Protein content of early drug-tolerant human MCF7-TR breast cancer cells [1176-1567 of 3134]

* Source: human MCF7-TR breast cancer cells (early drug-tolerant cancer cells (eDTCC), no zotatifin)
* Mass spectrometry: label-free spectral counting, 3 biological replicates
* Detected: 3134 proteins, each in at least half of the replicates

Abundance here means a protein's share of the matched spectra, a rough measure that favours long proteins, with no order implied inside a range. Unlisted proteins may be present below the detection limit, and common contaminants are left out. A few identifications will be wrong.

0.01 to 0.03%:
gene_name	name
AACS	Acetoacetyl-CoA synthetase
ABCC3	ATP-binding cassette sub-family C member 3
ABCD3	ATP-binding cassette sub-family D member 3
ABHD10	Palmitoyl-protein thioesterase ABHD10, mitochondrial
ABHD16A	Phosphatidylserine lipase ABHD16A
ACBD3	Golgi resident protein GCP60
ACBD5	Acyl-CoA-binding domain-containing protein 5
ACOT1	Acyl-coenzyme A thioesterase 1
ACOX1	Peroxisomal acyl-coenzyme A oxidase 1
ACP1	Low molecular weight phosphotyrosine protein phosphatase
ACSF3	Malonate--CoA ligase ACSF3, mitochondrial
ACTL6A	Actin-like protein 6A
AFDN	Afadin
AGL	Glycogen debranching enzyme
AHCYL1	S-adenosylhomocysteine hydrolase-like protein 1
AIMP2	Aminoacyl tRNA synthase complex-interacting multifunctional protein 2
AIP	AH receptor-interacting protein
AK2	Adenylate kinase 2, mitochondrial
ALDH1B1	Aldehyde dehydrogenase X, mitochondrial
ALDH3A2	Aldehyde dehydrogenase family 3 member A2
ANKRD17	Ankyrin repeat domain-containing protein 17
ANP32E	Acidic leucine-rich nuclear phosphoprotein 32 family member E
ANXA11	Annexin A11
ANXA7	Annexin A7
AP1M1	AP-1 complex subunit mu-1
ARF6	ADP-ribosylation factor 6
ARFGAP2	ADP-ribosylation factor GTPase-activating protein 2
ARFGEF2	Brefeldin A-inhibited guanine nucleotide-exchange protein 2
ARFIP2	Arfaptin-2
ARHGEF1	Rho guanine nucleotide exchange factor 1
ARL8B	ADP-ribosylation factor-like protein 8B
ARPP19	cAMP-regulated phosphoprotein 19
ASPSCR1	Tether containing UBX domain for GLUT4
ATAD3A	ATPase family AAA domain-containing protein 3A
ATP6V0D1	V-type proton ATPase subunit d 1
ATPAF2	ATP synthase mitochondrial F1 complex assembly factor 2
ATXN2L	Ataxin-2-like protein
AVL9	Late secretory pathway protein AVL9 homolog
B2M	Beta-2-microglobulin
BAG2	BAG family molecular chaperone regulator 2
BAZ1B	Tyrosine-protein kinase BAZ1B
BCAM	Basal cell adhesion molecule
BCS1L	Mitochondrial chaperone BCS1
BOLA2	BolA-like protein 2
BPNT1	3'(2'),5'-bisphosphate nucleotidase 1
BPTF	Nucleosome-remodeling factor subunit BPTF
BRAT1	Integrator complex assembly factor BRAT1
BTF3	Transcription factor BTF3
BUB3	Mitotic checkpoint protein BUB3
BUD31	Protein BUD31 homolog
CAPRIN1	Caprin-1
CASK	Peripheral plasma membrane protein CASK
CAST	Calpastatin
CBR3	Carbonyl reductase [NADPH] 3
CBSL	Cystathionine beta-synthase-like protein
CBX1	Chromobox protein homolog 1
CCDC6	Coiled-coil domain-containing protein 6
CCT6B	T-complex protein 1 subunit zeta-2
CDC37	Hsp90 co-chaperone Cdc37
CDC5L	Cell division cycle 5-like protein
CHD3	Chromodomain-helicase-DNA-binding protein 3
CHLSN	Protein cholesin
CHMP4A	Charged multivesicular body protein 4a
CHMP4B	Charged multivesicular body protein 4b
CHP1	Calcineurin B homologous protein 1
CISD2	CDGSH iron-sulfur domain-containing protein 2
CLGN	Calmegin
CLTA	Clathrin light chain A
CMBL	Carboxymethylenebutenolidase homolog
CMTR1	Cap-specific mRNA (nucleoside-2'-O-)-methyltransferase 1
COPS2	COP9 signalosome complex subunit 2
COPS6	COP9 signalosome complex subunit 6
COX6B1	Cytochrome c oxidase subunit 6B1
CPOX	Oxygen-dependent coproporphyrinogen-III oxidase, mitochondrial
CPSF1	Cleavage and polyadenylation specificity factor subunit 1
CPSF3	Cleavage and polyadenylation specificity factor subunit 3
CRNKL1	Crooked neck-like protein 1
CRYZ	Quinone oxidoreductase
CSNK2A2	Casein kinase II subunit alpha'
CSRP1	Cysteine and glycine-rich protein 1
CSTF2	Cleavage stimulation factor subunit 2
CTBP1	C-terminal-binding protein 1
CTBP2	C-terminal-binding protein 2
CUL4A	Cullin-4A
CYB5A	Cytochrome b5
CYCS	Cytochrome c
DAD1	Dolichyl-diphosphooligosaccharide--protein glycosyltransferase subunit DAD1
DAP3	Small ribosomal subunit protein mS29
DBI	Acyl-CoA-binding protein
DBN1	Drebrin
DCAF7	DDB1- and CUL4-associated factor 7
DCTN2	Dynactin subunit 2
DDAH2	Putative hydrolase DDAH2
DDI2	Protein DDI1 homolog 2
DDX23	Probable ATP-dependent RNA helicase DDX23
DDX46	Probable ATP-dependent RNA helicase DDX46
DDX52	Probable ATP-dependent RNA helicase DDX52
DDX54	ATP-dependent RNA helicase DDX54
DEK	Protein DEK
DENR	Density-regulated protein
DHRS1	Dehydrogenase/reductase SDR family member 1
DNAJA3	DnaJ homolog subfamily A member 3, mitochondrial
DNAJB1	DnaJ homolog subfamily B member 1
DNAJC1	DnaJ homolog subfamily C member 1
DNAJC13	DnaJ homolog subfamily C member 13
DNAJC8	DnaJ homolog subfamily C member 8
DRG2	Developmentally-regulated GTP-binding protein 2
DTYMK	Thymidylate kinase
DYNC1LI1	Cytoplasmic dynein 1 light intermediate chain 1
DYNC1LI2	Cytoplasmic dynein 1 light intermediate chain 2
DYNLL1	Dynein light chain 1, cytoplasmic
ECH1	Delta(3,5)-Delta(2,4)-dienoyl-CoA isomerase, mitochondrial
EIF1B	Eukaryotic translation initiation factor 1b
EIF2A	Eukaryotic translation initiation factor 2A
EIF2B1	Translation initiation factor eIF2B subunit alpha
EIF2B2	Translation initiation factor eIF2B subunit beta
EIF2B4	Translation initiation factor eIF2B subunit delta
EIF4E	Eukaryotic translation initiation factor 4E
ENOPH1	Enolase-phosphatase E1
EPB41L2	Band 4.1-like protein 2
ERAP1	Endoplasmic reticulum aminopeptidase 1
ERGIC1	Endoplasmic reticulum-Golgi intermediate compartment protein 1
ERH	Enhancer of rudimentary homolog
ERLIN2	Erlin-2
ESRP1	Epithelial splicing regulatory protein 1
EXOC4	Exocyst complex component 4
FEN1	Flap endonuclease 1
FIS1	Mitochondrial fission 1 protein
FKBP11	Peptidyl-prolyl cis-trans isomerase FKBP11
FKBP2	Peptidyl-prolyl cis-trans isomerase FKBP2
FLYWCH2	FLYWCH family member 2
FUS	RNA-binding protein FUS
GAPVD1	GTPase-activating protein and VPS9 domain-containing protein 1
GBE1	1,4-alpha-glucan-branching enzyme
GBF1	Golgi-specific brefeldin A-resistance guanine nucleotide exchange factor 1
GGCT	Gamma-glutamylcyclotransferase
GLOD4	Glyoxalase domain-containing protein 4
GLUL	Glutamine synthetase
GMPPA	Mannose-1-phosphate guanylyltransferase regulatory subunit alpha
GNPNAT1	Glucosamine 6-phosphate N-acetyltransferase
GOLGA2	Golgin subfamily A member 2
GOLGA3	Golgin subfamily A member 3
GRB2	Growth factor receptor-bound protein 2
GRHPR	Glyoxylate reductase/hydroxypyruvate reductase
GRWD1	Glutamate-rich WD repeat-containing protein 1
GYG1	Glycogenin-1
H1-0	Histone H1.0
H3-3A	Histone H3.3
HADHB	Trifunctional enzyme subunit beta, mitochondrial
HAT1	Histone acetyltransferase type B catalytic subunit
HDHD5	Haloacid dehalogenase-like hydrolase domain-containing 5
HEBP1	Heme-binding protein 1
HEBP2	Heme-binding protein 2
HINT1	Adenosine 5'-monophosphoramidase HINT1
HM13	Signal peptide peptidase
HMBS	Porphobilinogen deaminase
HMGA1	High mobility group protein HMG-I/HMG-Y
HMGCL	Hydroxymethylglutaryl-CoA lyase, mitochondrial
HNRNPA0	Heterogeneous nuclear ribonucleoprotein A0
HNRNPLL	Heterogeneous nuclear ribonucleoprotein L-like
HSDL2	Hydroxysteroid dehydrogenase-like protein 2
HSP90AB4P	Putative heat shock protein HSP 90-beta 4
HSP90B2P	Putative endoplasmin-like protein
HSPA14	Heat shock 70 kDa protein 14
HTATSF1	17S U2 SnRNP complex component HTATSF1
IAH1	Isoamyl acetate-hydrolyzing esterase 1 homolog
IDH3A	Isocitrate dehydrogenase [NAD] subunit alpha, mitochondrial
IFI44	Interferon-induced protein 44
INTS3	Integrator complex subunit 3
ISOC1	Isochorismatase domain-containing protein 1
KDM1A	Lysine-specific histone demethylase 1A
KLC1	Kinesin light chain 1
KLC4	Kinesin light chain 4
KPNA4	Importin subunit alpha-3
L1RE1	LINE-1 retrotransposable element ORF1 protein
LAMB2	Laminin subunit beta-2
LRBA	Lipopolysaccharide-responsive and beige-like anchor protein
LSM2	U6 snRNA-associated Sm-like protein LSm2
LSM8	U6 snRNA-associated Sm-like protein LSm8
LTA4H	Leukotriene A-4 hydrolase
LUC7L	Putative RNA-binding protein Luc7-like 1
MACROD1	ADP-ribose glycohydrolase MACROD1
MAGOHB	Protein mago nashi homolog 2
MAP2K2	Dual specificity mitogen-activated protein kinase kinase 2
MARCHF5	E3 ubiquitin-protein ligase MARCHF5
MAT2A	S-adenosylmethionine synthase isoform type-2
MCTS1	Malignant T-cell-amplified sequence 1
MECP2	Methyl-CpG-binding protein 2
METAP1	Methionine aminopeptidase 1
METTL13	eEF1A lysine and N-terminal methyltransferase
MIA3	Transport and Golgi organization protein 1 homolog
MOV10	Helicase MOV-10
MPST	3-mercaptopyruvate sulfurtransferase
MROH1	Maestro heat-like repeat-containing protein family member 1
MRPL21	Large ribosomal subunit protein bL21m
MRPL4	Large ribosomal subunit protein uL4m
MRPL44	Large ribosomal subunit protein mL44
MSH6	DNA mismatch repair protein Msh6
MSI2	RNA-binding protein Musashi homolog 2
MTA1	Metastasis-associated protein MTA1
MTA2	Metastasis-associated protein MTA2
MTOR	Serine/threonine-protein kinase mTOR
MYO1D	Unconventional myosin-Id
NAA25	N-alpha-acetyltransferase 25, NatB auxiliary subunit
NAA50	N-alpha-acetyltransferase 50
NADSYN1	Glutamine-dependent NAD(+) synthetase
NARS2	Asparaginyl-tRNA synthetase
NASP	Nuclear autoantigenic sperm protein
NAXE	NAD(P)H-hydrate epimerase
NCEH1	Neutral cholesterol ester hydrolase 1
NCKAP1	Nck-associated protein 1
NDUFA13	NADH dehydrogenase [ubiquinone] 1 alpha subcomplex subunit 13
NDUFB9	NADH dehydrogenase [ubiquinone] 1 beta subcomplex subunit 9
NDUFS2	NADH dehydrogenase [ubiquinone] iron-sulfur protein 2, mitochondrial
NDUFS3	NADH dehydrogenase [ubiquinone] iron-sulfur protein 3, mitochondrial
NEU1	Sialidase-1
NHP2	H/ACA ribonucleoprotein complex subunit 2
NIBAN2	Protein Niban 2
NIPSNAP1	Protein NipSnap homolog 1
NOL11	Nucleolar protein 11
NOP2	28S rRNA (cytosine(4447)-C(5))-methyltransferase
NRBP1	Nuclear receptor-binding protein
NUDT21	Cleavage and polyadenylation specificity factor subunit 5
NUP133	Nuclear pore complex protein Nup133
NUTF2	Nuclear transport factor 2
OCIAD1	OCIA domain-containing protein 1
OPLAH	5-oxoprolinase
PAFAH1B1	Platelet-activating factor acetylhydrolase IB subunit beta
PAFAH1B3	Platelet-activating factor acetylhydrolase IB subunit alpha1
PAK2	Serine/threonine-protein kinase PAK 2
PAPOLA	Poly(A) polymerase alpha
PAWR	PRKC apoptosis WT1 regulator protein
PCCA	Propionyl-CoA carboxylase alpha chain, mitochondrial
PCNA	Proliferating cell nuclear antigen
PCYOX1	Prenylcysteine oxidase 1
PDHB	Pyruvate dehydrogenase E1 component subunit beta, mitochondrial
PDS5B	Sister chromatid cohesion protein PDS5 homolog B
PEX11B	Peroxisomal membrane protein 11B
PFDN5	Prefoldin subunit 5
PGLS	6-phosphogluconolactonase
PGM2	Phosphopentomutase
PHIP	PH-interacting protein
PITPNA	Phosphatidylinositol transfer protein alpha isoform
PLEKHF2	Pleckstrin homology domain-containing family F member 2
PML	Protein PML
PMM2	Phosphomannomutase 2
PMPCA	Mitochondrial-processing peptidase subunit alpha
PNN	Pinin
POLDIP2	Polymerase delta-interacting protein 2
POP1	Ribonucleases P/MRP protein subunit POP1
PPM1G	Protein phosphatase 1G
PPP1R8	Nuclear inhibitor of protein phosphatase 1
PPP2R5E	Serine/threonine-protein phosphatase 2A 56 kDa regulatory subunit epsilon isoform
PRKAR1A	cAMP-dependent protein kinase type I-alpha regulatory subunit
PRKAR2B	cAMP-dependent protein kinase type II-beta regulatory subunit
PRPSAP1	Phosphoribosyl pyrophosphate synthase-associated protein 1
PRPSAP2	Phosphoribosyl pyrophosphate synthase-associated protein 2
PRRC1	Protein PRRC1
PRRC2C	Protein PRRC2C
PSAP	Prosaposin
PSMB7	Proteasome subunit beta type-7
PSME4	Proteasome activator complex subunit 4
PSPC1	Paraspeckle component 1
PTPMT1	Phosphatidylglycerophosphatase and protein-tyrosine phosphatase 1
PTPN11	Tyrosine-protein phosphatase non-receptor type 11
PTPN6	Tyrosine-protein phosphatase non-receptor type 6
PURB	Transcriptional regulator protein Pur-beta
PYCR3	Pyrroline-5-carboxylate reductase 3
PYM1	Partner of Y14 and mago
QNG1	Queuosine 5'-phosphate N-glycosylase/hydrolase
RAB12	Ras-related protein Rab-12
RAB39B	Ras-related protein Rab-39B
RAB3B	Ras-related protein Rab-3B
RAB3C	Ras-related protein Rab-3C
RAB3GAP1	Rab3 GTPase-activating protein catalytic subunit
RAB43	Ras-related protein Rab-43
RAB4B	Ras-related protein Rab-4B
RAB6D	Ras-related protein Rab-6D
RABEP2	Rab GTPase-binding effector protein 2
RABGGTA	Geranylgeranyl transferase type-2 subunit alpha
RAD21	Double-strand-break repair protein rad21 homolog
RAD23A	UV excision repair protein RAD23 homolog A
RALY	RNA-binding protein Raly
RANBP1	Ran-specific GTPase-activating protein
RBBP5	Retinoblastoma-binding protein 5
RCOR1	REST corepressor 1
RFC3	Replication factor C subunit 3
RHOB	Rho-related GTP-binding protein RhoB
RIDA	2-iminobutanoate/2-iminopropanoate deaminase
RMDN1	Regulator of microtubule dynamics protein 1
RMDN3	Regulator of microtubule dynamics protein 3
RO60	RNA-binding protein RO60
RPA1	Replication protein A 70 kDa DNA-binding subunit
RPL10	Large ribosomal subunit protein uL16
RPL14	Large ribosomal subunit protein eL14
RPL18A	Large ribosomal subunit protein eL20
RPL24	Large ribosomal subunit protein eL24
RPL27	Large ribosomal subunit protein eL27
RPRD1B	Regulation of nuclear pre-mRNA domain-containing protein 1B
RPS10	Small ribosomal subunit protein eS10
RPS20	Small ribosomal subunit protein uS10
RPS21	Small ribosomal subunit protein eS21
RPS23	Small ribosomal subunit protein uS12
RRM1	Ribonucleoside-diphosphate reductase large subunit
RRP9	U3 small nucleolar RNA-interacting protein 2
RTN3	Reticulon-3
S100A16	Protein S100-A16
SAMD9	Sterile alpha motif domain-containing protein 9
SARNP	SAP domain-containing ribonucleoprotein
SARS2	Serine--tRNA ligase, mitochondrial
SCP2	Sterol carrier protein 2
SCRN2	Secernin-2
SEC11C	Signal peptidase complex catalytic subunit SEC11C
SEC13	Protein SEC13 homolog
SEC16A	Protein transport protein Sec16A
SEC23IP	SEC23-interacting protein
SEPTIN6	Septin-6
SF3A3	Splicing factor 3A subunit 3
SGPL1	Sphingosine-1-phosphate lyase 1
SH3GLB2	Endophilin-B2
SLC27A4	Long-chain fatty acid transport protein 4
SMARCC2	SWI/SNF complex subunit SMARCC2
SNRNP40	U5 small nuclear ribonucleoprotein 40 kDa protein
SNRPA	U1 small nuclear ribonucleoprotein A
SNRPD3	Small nuclear ribonucleoprotein Sm D3
SNU13	NHP2-like protein 1
SNX12	Sorting nexin-12
SNX3	Sorting nexin-3
SNX6	Sorting nexin-6
SORD	Sorbitol dehydrogenase
SPCS2	Signal peptidase complex subunit 2
SPR	Sepiapterin reductase
SRP14	Signal recognition particle 14 kDa protein
SRP19	Signal recognition particle 19 kDa protein
SRSF10	Serine/arginine-rich splicing factor 10
SRSF5	Serine/arginine-rich splicing factor 5
SRSF6	Serine/arginine-rich splicing factor 6
SRSF9	Serine/arginine-rich splicing factor 9
ST13	Hsc70-interacting protein
STAU1	Double-stranded RNA-binding protein Staufen homolog 1
STT3A	Dolichyl-diphosphooligosaccharide--protein glycosyltransferase subunit STT3A
STUB1	E3 ubiquitin-protein ligase CHIP
STX4	Syntaxin-4
STX5	Syntaxin-5
STXBP3	Syntaxin-binding protein 3
SUGT1	Protein SGT1 homolog
SULT1A2	Sulfotransferase 1A2
SURF4	Surfeit locus protein 4
TACSTD2	Tumor-associated calcium signal transducer 2
TARDBP	TAR DNA-binding protein 43
TATDN1	Deoxyribonuclease TATDN1
TBK1	Serine/threonine-protein kinase TBK1
TBL1XR1	F-box-like/WD repeat-containing protein TBL1XR1
THEM6	Protein THEM6
THUMPD3	tRNA (guanine(6)-N(2))-methyltransferase THUMP3
TIMM44	Mitochondrial import inner membrane translocase subunit TIM44
TJP2	Tight junction protein 2
TM9SF2	Transmembrane 9 superfamily member 2
TM9SF4	Transmembrane 9 superfamily member 4
TMED4	Transmembrane emp24 domain-containing protein 4
TMOD3	Tropomodulin-3
TOMM34	Mitochondrial import receptor subunit TOM34
TOP2A	DNA topoisomerase 2-alpha
TRA2B	Transformer-2 protein homolog beta
TRMT10C	tRNA methyltransferase 10 homolog C
TRNT1	CCA tRNA nucleotidyltransferase 1, mitochondrial
TSFM	Elongation factor Ts, mitochondrial
TSN	Translin
TSNAX	Translin-associated protein X
TXN	Thioredoxin
TXNDC17	Thioredoxin domain-containing protein 17
TXNRD1	Thioredoxin reductase 1, cytoplasmic
UBAP2L	Ubiquitin-associated protein 2-like
UBE2O	(E3-independent) E2 ubiquitin-conjugating enzyme
UBQLN1	Ubiquilin-1
UCHL3	Ubiquitin carboxyl-terminal hydrolase isozyme L3
USP15	Ubiquitin carboxyl-terminal hydrolase 15
USP32	Ubiquitin carboxyl-terminal hydrolase 32
USP39	Ubiquitin carboxyl-terminal hydrolase 39
USP8	Ubiquitin carboxyl-terminal hydrolase 8
UTP15	U3 small nucleolar RNA-associated protein 15 homolog
VAPA	Vesicle-associated membrane protein-associated protein A
VAPB	Vesicle-associated membrane protein-associated protein B/C
VPS25	Vacuolar protein-sorting-associated protein 25
VPS29	Vacuolar protein sorting-associated protein 29
VPS37B	Vacuolar protein sorting-associated protein 37B
VTA1	Vacuolar protein sorting-associated protein VTA1 homolog
WDR12	Ribosome biogenesis protein WDR12
XPNPEP1	Xaa-Pro aminopeptidase 1
XPNPEP3	Xaa-Pro aminopeptidase 3
YME1L1	ATP-dependent zinc metalloprotease YME1L1
ZPR1	Zinc finger protein ZPR1